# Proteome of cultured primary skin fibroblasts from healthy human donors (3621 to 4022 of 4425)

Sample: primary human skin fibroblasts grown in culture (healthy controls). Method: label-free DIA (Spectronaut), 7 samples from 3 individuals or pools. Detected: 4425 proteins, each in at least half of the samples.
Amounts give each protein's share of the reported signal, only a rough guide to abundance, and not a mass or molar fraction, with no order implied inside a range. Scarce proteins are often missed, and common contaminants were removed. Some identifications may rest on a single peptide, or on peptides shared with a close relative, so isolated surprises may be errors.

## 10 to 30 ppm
AAAS
AAGAB
ABCB6
ACOX3
ADO
AIFM2
AKAP13
ALKBH5
ANAPC1
ANAPC4
AP4M1
ARFGEF1
ARFGEF2
ARFRP1
ARHGAP10
ARHGAP12
ARHGAP29
ARHGEF40
ARMCX2
ASCC1
ATG4B
ATL1
ATL2
ATRN
BAD
BET1
BICC1
BLOC1S1
BUD31
C19orf25
CALCOCO1
CAMK2G
CAPN5
CCDC9B
CCNDBP1
CCNY
CDC42EP2
CDK6
CETN2
CHAMP1
CHPT1
CLASP1
CLIC3
CLIP2
CNOT7
COMMD8
CRELD1
CRYBG3
CSTF2T
CUX1
CWC15
DAB2IP
DAG1
DCBLD2
DDX31
DHX38
DIP2A
DNAJB2
DNMBP
DNTTIP2
DOCK10
DSE
EARS2
EEF2K
EGLN1
EIF2AK4
EIF2D
ERCC3
ERI1
EXOG
EXOSC10
EXOSC7
FAM120B
FAM162A
FCHO2
FDFT1
FNBP1L
FYCO1
GABARAPL2
GCC2
GDAP2
GNPAT
GPHN
GPKOW
GRAMD2B
HDDC2
HEATR3
HIF1AN
HNRNPLL
HOMER3
HSP90AA4P
HYCC1
HYPK
IFT27
INPP5A
INTS4
IPO4
IRF2BP1
ISOC2
ISY1
ITPR3
IVNS1ABP
KCTD10
KIF1C
KIRREL1
KLC2
KLC4
KLHL22
LAMB1
LAPTM4A
LOXL4
LPCAT4
LRBA
LRSAM1
LSM1
LSM14B
LTN1
MANBA
MAP2K5
MBLAC2
MCAM
ME3
MFAP1
MICAL3
MICALL1
MKRN2
MLST8
MMAA
MMAB
MOCS2
MPI
MRAS
MRPL57
MRPS27
MRPS6
MSH6
MTA1
MTCL1
MTHFS
MTSS2
MVK
MYO18A
NCAPD2
NECTIN3
NEDD1
NELFCD
NFKBIB
NOL11
NOTCH3
NRP2
NUDT19
NUP107
OLFML3
P4HTM
PAK4
PAPOLA
PATL1
PCDH18
PDRG1
PDS5A
PEX19
PHF6
PIP4K2C
PLCD3
PLCG1
PLXNA3
PNO1
POGZ
PPAT
PPFIA1
PPM1B
PPP1R12C
PPP3CC
PPP4R2
PRKD1
PRPF38B
PRRX1
PSMD10
PSME3IP1
PSME4
PTK2
PTPRM
PTRH1
RAB11FIP5
RAB22A
RAVER1
RBM12B
RBM22
RBM34
RCC1L
RDH13
REPS1
RHBDD2
RMC1
RNASET2
RNF31
RNF40
RPRD1A
RTF2
SBF1
SCAF8
SCD5
SCO2
SENP3
SESTD1
SH2D4A
SH3PXD2A
SHPK
SLC12A9
SLC30A1
SLC4A1AP
SMAP2
SMARCA2
SMG9
SMYD5
SNTB1
SPNS1
SQLE
SSH3
SSU72
STEAP3
STK10
STS
SUGP2
SUPT5H
SYMPK
SYNJ2
TAB1
TBC1D22A
TBC1D2B
TBCC
TCEAL4
TCOF1
TEX10
TEX2
THBS2
TMEM201
TMEM70
TMOD2
TPST1
TRIM4
TRMT1L
TRPV2
TSC22D2
UCK2
USP4
UTP20
VCPIP1
VPS18
VPS36
VPS50
VRK1
WHR1
YES1
YTHDC1
YTHDF1
ZBTB8OS
ZC3H18
ZC3HAV1L
ZCCHC8
ZNF512
ZNF593
ZNF638

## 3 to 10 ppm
AAR2
ABCC3
ABCC4
ACSS2
ADNP
AKAP8L
ARMT1
ASF1A
ATG9A
AZI2
BMS1
BRD4
C1QTNF5
CAMKK2
CCDC86
CCND1
CDC42EP4
CES2
CLMP
CPSF4
CTDP1
CTPS2
CUL7
CWC22
CYB5R2
DCAF13
DDB2
DDI2
DHPS
DHX36
DIP2B
ERCC2
EXD2
FAM91A1
FAT1
FILIP1L
GAMT
GATAD2B
GIT2
GNB4
GNG2
GNL2
GNPTG
GPT2
GSK3A
HECTD3
IBA57
IGF2BP3
INPP1
IPO11
IQSEC1
JMJD6
LPGAT1
LYAR
MAK16
MALT1
MARK2
MECR
METTL1
MGAT4B
MICU1
MRPL30
MRPS14
MT-ATP8
MTMR9
MYCBP2
NDUFS6
NEDD4
NID1
NOL9
NOP14
OSBPL3
OSMR
OVCA2
PACSIN3
PCCB
PDE4DIP
PDP1
PDZD8
PIR
PLA2G4A
PLIN2
PLSCR4
PPP1R21
PPP6R1
PTPN2
QSOX2
RABGAP1L
RBMXL1
RIOK2
RNF14
RNF170
RNF20
RRM2B
RRP1B
S1PR2
SAP18
SCRN2
SLC20A2
SLC25A46
SLC38A5
SLC39A7
SLC41A3
SLC9A1
SMARCA4
SMNDC1
SPATA20
STAG2
TACC1
TBL1X
TCP11L1
TGFBR2
TGFBR3
TIMM17A
TMEM256
TMT1A
TMUB1
TNS2
TOX4
TRADD
TRMT1
TRMT6
TRMT61A
TSC22D4
TSPYL5
TTC28
UBE2F
UTP14A
UTP6
VPS37A
VRK2
WAPL
WARS2
WASHC2A
WDR45B
WDR46
ZC3H11A
ZC3H4
ZNFX1